# arrd-11 (Arrestin C-terminal-like domain-containing protein) in Caenorhabditis elegans

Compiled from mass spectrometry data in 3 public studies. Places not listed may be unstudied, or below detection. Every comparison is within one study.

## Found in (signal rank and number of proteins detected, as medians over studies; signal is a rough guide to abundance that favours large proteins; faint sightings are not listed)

young adult: rank 3300 of 4900 (1 study)

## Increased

tif-1A RNAi vs control RNAi at adult day 12, in whole adult Caenorhabditis elegans worms fed E. coli HT115: 1.7× (n=5)

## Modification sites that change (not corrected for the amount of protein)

K400 ubiquitination (diGly remnant on lysine) (O17981): rpn-6 RNAi vs empty-vector RNAi, in whole day-5 adult Caenorhabditis elegans worms: 1.9× higher (n=3)